## trxA1, Thioredoxin, Rhizobium favelukesii

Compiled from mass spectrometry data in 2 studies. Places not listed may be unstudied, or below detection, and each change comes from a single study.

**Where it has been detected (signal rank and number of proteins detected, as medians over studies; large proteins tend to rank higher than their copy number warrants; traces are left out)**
- cultured cells: no. 37 of 3300 (1 study)

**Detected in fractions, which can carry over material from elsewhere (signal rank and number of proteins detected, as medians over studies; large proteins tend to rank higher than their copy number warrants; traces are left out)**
- cultured cells, cytosol: no. 120 of 1800 (1 study)
- cultured cells, culture medium: no. 180 of 1000 (1 study)
- cultured cells, membranes: no. 450 of 2800 (1 study)